## LIMA1 – LIM domain and actin-binding protein 1, Homo sapiens (entries 1 to 274 of 1372)

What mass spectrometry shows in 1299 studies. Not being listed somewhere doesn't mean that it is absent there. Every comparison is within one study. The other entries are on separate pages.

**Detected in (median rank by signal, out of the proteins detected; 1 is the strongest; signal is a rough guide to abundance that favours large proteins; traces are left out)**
K029A cells; #30 of 6600 (1 study)
NCI-H1568 cells; #54 of 7200 (1 study)
urothelial cells; #69 of 7500 (1 study)
urothelial cells (Homo sapiens with BK polyomavirus); #70 of 7500 (1 study)
mesangial cells; #73 of 6800 (1 study)
luminal progenitor cells; #97 of 5800 (1 study)
HFFF2 cells; #110 of 6700 (1 study)
BeWo b30 cells; #88 of 4000 (1 study)
astrocytes (Homo sapiens with Severe acute respiratory syndrome coronavirus 2); #110 of 5600 (1 study)
myoblasts (Homo sapiens with Zika virus); #88 of 3300 (1 study)
HPAF-II cells; #81 of 2700 (3 studies, 48 to 240)
N/TERT-1 keratinocytes; #140 of 6900 (1 study)
astrocytes (Homo sapiens with Human immunodeficiency virus 1 with Severe acute respiratory syndrome coronavirus 2); #130 of 5600 (1 study)
C-28/I2 cells; #110 of 3800 (1 study)
BT-20 cells; #160 of 8100 (1 study)
dental pulp stem cells; #120 of 4400 (1 study)
bronchial epithelial cells (Homo sapiens with Severe acute respiratory syndrome coronavirus 2); #140 of 5400 (1 study)
bronchial epithelial cells (Homo sapiens with Severe acute respiratory syndrome-related coronavirus); #140 of 5400 (1 study)
HCCLM3 cells; #160 of 5800 (1 study)
HFFF-TERT fibroblasts; #180 of 6900 (2 studies, 140 to 210)
valve interstitial cells; #190 of 7600 (1 study)
cultured breast cell line; #180 of 6900 (1 study)
low-grade serous ovarian carcinoma cell lines; #160 of 5500 (1 study)
HFFF-TERT fibroblasts (Homo sapiens with Vaccinia virus); #190 of 6900 (2 studies, 140 to 230)
Hs 578T cells; #170 of 5600 (2 studies, 120 to 230)
fibroblasts (Homo sapiens with Murine respirovirus); #200 of 7300 (1 study)
osteoblasts; #200 of 7100 (1 study)
HBLAK cells; #120 of 2400 (1 study)
AC16 cells (Homo sapiens with Severe acute respiratory syndrome coronavirus 2); #170 of 4400 (1 study)
bone marrow mesenchymal stromal cells; #180 of 4800 (2 studies, 160 to 210)
H226 cells; #150 of 3100 (1 study)
kidney tubular epithelial cells; #260 of 9200 (1 study)
HLE-B3 cells; #190 of 4600 (1 study)
3D intestinal model; #91 of 1100 (1 study)
1BR3-hTERT cells; #240 of 7400 (1 study)
epidermal keratinocytes; #150 of 2900 (3 studies, 85 to 1000)
UPMM2 cells; #160 of 3000 (1 study)
RMG-1 cells; #150 of 2500 (1 study)
HaCaT cells (Homo sapiens with Human alphaherpesvirus 1); #220 of 5800 (1 study)
N/TERT keratinocytes; #200 of 4700 (1 study)
iPSC-derived astrocytes (Homo sapiens with JC polyomavirus); #260 of 7600 (1 study)
SQ20B cells; #170 of 3200 (1 study)
3D intestinal model (Homo sapiens with Entamoeba histolytica); #110 of 1200 (1 study)
mammary xenograft tumor (Homo sapiens with Mus musculus); #280 of 8100 (1 study)
keratinocytes; #200 of 4000 (5 studies, 170 to 440)
tumor; #260 of 6200 (1 study)
SNU-423 cells; #270 of 6600 (1 study)
GAMG cells; #280 of 7000 (2 studies, 270 to 290)
iPSC-derived retinal pigment epithelium; #290 of 7600 (1 study)
KYSE-270 cells; #310 of 8300 (1 study)
BPH1 cells; #140 of 1600 (1 study)
bronchial epithelial cells; #210 of 3700 (3 studies, 130 to 420)
UPMM3 cells; #200 of 3200 (1 study)
gastric cancer cell lines; #320 of 7500 (1 study)
MRC-5 cells (Homo sapiens with Simian adenovirus Y25 with Severe acute respiratory syndrome coronavirus 2); #280 of 5900 (1 study)
GSC456 glioblastoma stem cells; #310 of 7000 (1 study)
fibroblasts (Homo sapiens with Human betaherpesvirus 5); #300 of 6900 (1 study)
SCC13 cells; #240 of 4400 (1 study)
BJ-5ta cells; #300 of 6400 (1 study)
A1847 cells; #250 of 4400 (1 study)
pancreatic neuroendocrine neoplasm; #320 of 7000 (1 study)
HGEK-16 gingival keratinocytes (Homo sapiens with Aggregatibacter actinomycetemcomitans); #220 of 3300 (1 study)
HGEK-16 gingival keratinocytes; #210 of 3100 (1 study)
breast cell lines; #190 of 2300 (1 study)
HPDE cells; #200 of 2500 (1 study)
GP2d cells; #310 of 6200 (1 study)
hepatic stellate cells; #320 of 6400 (1 study)
LS180 cells; #420 of 11000 (1 study)
fibroblasts; #300 of 5700 (6 studies, 120 to 720)
bone marrow stromal stem cells; #260 of 3700 (1 study)
HGEK-16 gingival keratinocytes (Homo sapiens with Aggregatibacter aphrophilus with Aggregatibacter actinomycetemcomitans); #240 of 3300 (1 study)
H1975 cells; #230 of 3000 (1 study)
HFFF-TERT fibroblasts (Homo sapiens with Human betaherpesvirus 5); #360 of 7000 (2 studies, 260 to 460)
SKOV3-IP1 cells; #340 of 6300 (1 study)
meibomian gland carcinoma cells; #270 of 3800 (1 study)
SK-MEL-28 cells; #360 of 7000 (2 studies, 210 to 520)
ovarian clear cell carcinoma cells; #350 of 6100 (1 study)
HGEK-16 gingival keratinocytes (Homo sapiens with Aggregatibacter aphrophilus); #260 of 3300 (1 study)
A-498 cells; #330 of 5300 (2 studies, 290 to 370)
Hep3B2.1-7 cells; #370 of 6600 (1 study)
HBEC3-KT cells; #310 of 4600 (1 study)
synovial membrane; #380 of 7000 (1 study)
NCM460 cells; #170 of 1300 (1 study)
ileum; #280 of 3500 (1 study)
cancer cell lines; #390 of 6900 (2 studies, 350 to 430)
SK-N-SH cells (Homo sapiens with Severe acute respiratory syndrome coronavirus 2); #320 of 4600 (1 study)
WI-38 cells; #240 of 2500 (1 study)
intestinal organoid monolayers (Homo sapiens with microbial community); #380 of 6300 (1 study)
urothelial tumor cells; #290 of 3700 (1 study)
HFF-1 cells (Homo sapiens with Monkeypox virus); #270 of 3000 (1 study)
dermal fibroblasts; #360 of 5300 (10 studies, middle half 290 to 460)
HFF-1 cells (Homo sapiens with Human betaherpesvirus 5); #350 of 5100 (1 study)
SNU-C5 cells (Homo sapiens with Escherichia coli); #480 of 9100 (1 study)
BLM cells; #440 of 7700 (1 study)
Capan-2 cells; #250 of 2400 (3 studies, 220 to 390)
TIG-3 cells; #420 of 6700 (1 study)
HMC3 cells; #460 of 8100 (2 studies, 77 to 840)
urothelial tumoroids; #320 of 3800 (1 study)
EGI-1 cells; #400 of 5800 (1 study)
Tig120 fibroblasts; #310 of 3500 (1 study)
LM2 cells; #460 of 7400 (1 study)
Patu-T cells; #280 of 2800 (1 study)
SK-BR-3 cells; #400 of 5600 (3 studies, 380 to 950)
SNU-C5 cells; #490 of 8000 (1 study)
SGBS preadipocytes; #280 of 2600 (1 study)
synovial fibroblasts; #350 of 4100 (2 studies)
CHME3 cells; #340 of 3800 (1 study)
colon goblet cells; #460 of 6800 (1 study)
pericytes (Homo sapiens with Severe acute respiratory syndrome coronavirus 2); #450 of 6500 (1 study)
WM-266-4 cells; #280 of 2500 (1 study)
olfactory neuroepithelial cells; #300 of 2900 (1 study)
SCC-25 cells; #320 of 3300 (1 study)
trophoblast stem cells; #410 of 5200 (2 studies, 260 to 570)
Caco-2 cells (Homo sapiens with Severe acute respiratory syndrome coronavirus 2); #420 of 5100 (4 studies, 130 to 460)
pericytes (Homo sapiens with Human immunodeficiency virus 1 with Severe acute respiratory syndrome coronavirus 2); #470 of 6500 (1 study)
enteroids; #470 of 6300 (1 study)
OVCAR-8 cells; #460 of 6000 (3 studies, 170 to 570)
DKFZ-BT66 cells; #460 of 5700 (1 study)
Caki-2 cells; #350 of 3300 (1 study)
SaOS-2 cells; #510 of 7000 (1 study)
NB1 cells; #560 of 8300 (2 studies, 270 to 860)
SCC61 cells; #360 of 3300 (1 study)
AsPC-1 cells; #390 of 4000 (3 studies, 250 to 400)
Panc 10.05 cells; #460 of 5500 (1 study)
A431/CCKBR cells; #370 of 3500 (1 study)
HFE145 cells; #300 of 2400 (1 study)
NCI-H292 cells; #480 of 6000 (1 study)
HCA2 fibroblasts; #280 of 2000 (1 study)
ileal surface epithelium; #200 of 1100 (1 study)
RCC4 cells; #500 of 6300 (1 study)
JSQ-3 cells; #360 of 3300 (1 study)
skeletal muscle myotubes; #370 of 3400 (2 studies, 330 to 420)
HK-2 cells (Homo sapiens with Severe acute respiratory syndrome coronavirus 2); #420 of 4300 (1 study)
bone marrow mesenchymal progenitor cells; #380 of 3500 (1 study)
NCI-H1975 cells; #480 of 5500 (2 studies, 320 to 630)
KGN cells; #410 of 4100 (3 studies, 340 to 560)
SW1990 cells; #540 of 7000 (1 study)
SW1463 cells; #600 of 8600 (1 study)
SF188 cells; #340 of 2800 (1 study)
CuFi-5 cells; #400 of 3700 (1 study)
SUM159PT cells; #490 of 5600 (6 studies, 290 to 2500)
myotubes; #330 of 2500 (3 studies, 300 to 620)
MKN45 cells; #330 of 2400 (1 study)
skin fibroblasts; #410 of 3800 (9 studies, middle half 140 to 510)
myoblasts; #350 of 2700 (2 studies, 98 to 590)
astrocytes; #420 of 4000 (3 studies, 87 to 500)
glioblastoma stem cells; #370 of 2900 (2 studies, 270 to 470)
Caco-2 cells; #490 of 5200 (5 studies, 150 to 1500)
pancreatic cancer cell lines; #410 of 3500 (1 study)
HT-29 cells; #580 of 7100 (6 studies, 24 to 1900)
HFF-1 cells; #470 of 4700 (4 studies, 250 to 680)
osteosarcoma cells; #580 of 7100 (1 study)
cholangiocytes; #600 of 7500 (1 study)
pancreatic ductal adenocarcinoma xenograft (Homo sapiens with Mus musculus); #370 of 2800 (1 study)
BxPC-3 cells; #400 of 3300 (3 studies, 290 to 420)
SU.86.86 cells; #620 of 7900 (1 study)
HPNE cells; #490 of 4900 (1 study)
MCF7 and T47D cells; #600 of 7400 (1 study)
VM-Cub-1 cells; #340 of 2400 (1 study)
mesenchymal stem cells; #490 of 4800 (4 studies, 240 to 840)
neuroepithelial stem cells; #400 of 3200 (1 study)
intestinal epithelial cell monolayers; #520 of 5500 (1 study)
LNCaP AI cells; #580 of 6700 (1 study)
NUGC cells; #340 of 2200 (1 study)
endothelial cells; #460 of 4300 (1 study)
embryoid bodies; #600 of 7200 (1 study)
hTERT RPE-1 cells; #600 of 7100 (3 studies, 500 to 830)
limbal epithelial stem cells; #460 of 4100 (1 study)
MKN cells; #340 of 2200 (1 study)
NCI-H1650 cells; #420 of 3300 (1 study)
SW48 cells; #420 of 3400 (1 study)
pleura; #540 of 5500 (1 study)
pancreatic tumor; #520 of 5100 (4 studies, 370 to 650)
VCaP cells; #570 of 6300 (2 studies, 430 to 720)
Panc-1 cells; #530 of 5300 (9 studies, middle half 340 to 710)
KM12L4a cells; #550 of 5600 (1 study)
SK-MEL-239 cells; #500 of 4700 (1 study)
renal proximal tubular epithelial cells; #640 of 7500 (1 study)
midbrain organoids; #590 of 6300 (1 study)
ACH-3P cells; #380 of 2600 (1 study)
1321N1 cells; #780 of 11000 (1 study)
colon mucosa; #460 of 3700 (4 studies, 300 to 700)
PANC-1 and stellate cell co-culture; #350 of 2200 (1 study)
AC16 cells; #610 of 6500 (2 studies, 340 to 880)
ARPE-19 cells; #610 of 6600 (2 studies, 310 to 920)
glioma stem cells; #640 of 7000 (3 studies, 550 to 1100)
HFFF-TERT fibroblasts (Homo sapiens with human cytomegalovirus); #580 of 5800 (1 study)
HFFF2 cells (Homo sapiens with Human betaherpesvirus 5); #630 of 6800 (1 study)
PNT1A cells; #560 of 5300 (1 study)
pericytes; #620 of 6500 (1 study)
RERF-LC-KJ cells; #440 of 3300 (1 study)
adipose-derived stem cells; #430 of 3100 (1 study)
blood platelets; #440 of 3200 (3 studies, 420 to 890)
ERα-CALUX cells; #530 of 4700 (1 study)
HaCaT cells; #390 of 2500 (9 studies, middle half 240 to 400)
pancreatic stroma; #350 of 2000 (1 study)
patient-derived glioblastoma cells; #500 of 4100 (1 study)
foreskin fibroblasts; #430 of 3000 (3 studies, 78 to 1700)
OECM-1 cells; #650 of 6700 (1 study)
A431 cells; #630 of 6200 (4 studies, 220 to 1500)
LS1034 cells; #710 of 7900 (1 study)
placenta barrier model; #670 of 7000 (1 study)
LPS141 cells; #660 of 6600 (1 study)
NUGC-4 cells; #390 of 2300 (1 study)
HSC-6 cells; #460 of 3200 (1 study)
MIA PaCa-2 cells; #580 of 5100 (11 studies, middle half 500 to 640)
SK-MEL-2 cells; #660 of 6600 (1 study)
NCI-H838 cells; #460 of 3100 (1 study)
metastatic pancreatic ductal adenocarcinoma tumor; #700 of 7000 (1 study)
oral squamous cell carcinoma tissue; #350 of 1700 (1 study)
glioblastoma cells; #610 of 5000 (6 studies, 130 to 980)
fibroblasts (Homo sapiens with human cytomegalovirus); #700 of 6600 (1 study)
colorectal cancer organoids; #680 of 6200 (3 studies, 600 to 1100)
MDA-MB-468 cells; #680 of 6200 (4 studies, 580 to 810)
ABC-1 cells; #500 of 3300 (1 study)
renal proximal tubular epithelial cells (Homo sapiens with BK polyomavirus); #760 of 7500 (1 study)
pancreatic islets; #600 of 4700 (3 studies, 600 to 1300)
pancreatic duct-like organoids; #630 of 5200 (2 studies, 330 to 930)
PL45 cells; #440 of 2500 (1 study)
iPSC-derived neural cells; #810 of 8300 (1 study)
2-cell embryo; #690 of 6100 (1 study)
colon; #590 of 4300 (8 studies, middle half 320 to 650)
Ewing sarcoma cells; #770 of 7300 (1 study)
SK-MEL-147 cells; #800 of 8000 (1 study)
bone marrow mesenchymal stem cells; #670 of 5500 (2 studies, 510 to 830)
Calu-3 cells (Homo sapiens with Severe acute respiratory syndrome coronavirus 2); #780 of 7400 (4 studies, 570 to 1700)
TT cells; #820 of 8100 (1 study)
SW480 and SW620 cells; #560 of 3700 (1 study)
kidney tubules; #650 of 5000 (1 study)
dermal lymphatic endothelial cells; #630 of 4600 (1 study)
BT-474 cells; #720 of 5800 (4 studies, 400 to 1000)
ascending colon; #450 of 2300 (1 study)
spleen; #540 of 3200 (1 study)
SD-1 cells; #710 of 5700 (1 study)
pancreatic stellate cells; #480 of 2600 (2 studies, 180 to 790)
rectal cancer; #600 of 4000 (1 study)
head and neck squamous cell carcinoma tumor; #910 of 9200 (1 study)
RC-K8 cells; #850 of 7800 (1 study)
451Lu cells; #610 of 4000 (1 study)
MDA-MB-231 cells; #620 of 4100 (40 studies, middle half 430 to 970)
U-87 MG cells; #700 of 5200 (4 studies, 500 to 1300)
aortic smooth muscle cells; #710 of 5300 (1 study)
retinal pigment epithelium; #830 of 7100 (1 study)
transplanted colon organoids; #670 of 4700 (1 study)
cytotrophoblast progenitor cells; #530 of 2900 (1 study)
cancer-associated fibroblasts; #810 of 6700 (2 studies, 320 to 1300)
pancreatic tumor epithelium; #560 of 3200 (1 study)
melanoma; #850 of 7300 (3 studies, 450 to 1900)
WM239A cells; #840 of 7200 (1 study)
RD cells (Homo sapiens with Enterovirus A71); #510 of 2600 (1 study)
iPSC-derived astrocytes; #830 of 6800 (4 studies, 280 to 1500)
mammary epithelial and breast cancer cell lines; #660 of 4300 (1 study)
placenta; #400 of 1600 (1 study)
U2OS cells; #710 of 4800 (20 studies, middle half 540 to 1400)
prostate cancer cells; #930 of 8400 (2 studies, 360 to 1500)
SeAx cells; #600 of 3500 (1 study)
iPSC-derived cardiac cells; #850 of 6800 (1 study)
hCMEC/D3 cells; #770 of 5500 (2 studies, 670 to 860)
proximal tubular epithelial cells; #820 of 6400 (1 study)
trophectoderm stem cells; #570 of 3000 (1 study)
SK-N-BE(2) cells (Homo sapiens with Human alphaherpesvirus 3); #780 of 5600 (1 study)
nasal mucosa; #660 of 4000 (1 study)
SCaBER cells; #770 of 5400 (1 study)
organotypic epidermis; #860 of 6700 (1 study)
bladder cancer cell lines; #730 of 4900 (1 study)
DLD-1 cells; #650 of 3800 (9 studies, middle half 420 to 920)
MCF7-TR cells; #380 of 1300 (1 study)
HCT116 cells; #780 of 5400 (32 studies, middle half 530 to 1200)
Merkel cell carcinoma xenograft tumor (Homo sapiens with Mus musculus); #1100 of 11000 (1 study)
HFE cells; #430 of 1700 (1 study)
outer foreskin; #260 of 600 (1 study)
proximal colon; #420 of 1600 (1 study)
liver sinusoidal endothelial cells; #890 of 6800 (1 study)
colon organoids; #630 of 3300 (3 studies, 270 to 690)